PA5312 (Probable aldehyde dehydrogenase), Pseudomonas aeruginosa

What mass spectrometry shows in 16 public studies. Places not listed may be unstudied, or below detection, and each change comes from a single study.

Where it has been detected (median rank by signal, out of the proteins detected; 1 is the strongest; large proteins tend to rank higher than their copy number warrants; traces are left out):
- cultured cells  #110 of 2800 (11 studies, middle half 92 to 260)
- cultured cells (Pseudomonas aeruginosa with Pseudomonas phage phiKZ)  #320 of 3000 (2 studies, 310 to 330)
- cultured cells (Pseudomonas aeruginosa with Pseudomonas phage WCHPA-P1)  #400 of 3400 (1 study)
- intracellular in epithelial cells (Pseudomonas aeruginosa with Homo sapiens)  #1000 of 4200 (1 study)

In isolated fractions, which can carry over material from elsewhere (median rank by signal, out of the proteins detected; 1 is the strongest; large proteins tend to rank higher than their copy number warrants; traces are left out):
- cultured cells, soluble fraction  #240 of 2200 (1 study)
- cultured cells, extracellular vesicles  #290 of 1800 (1 study)
- cultured cells, cell surface  #260 of 930 (1 study)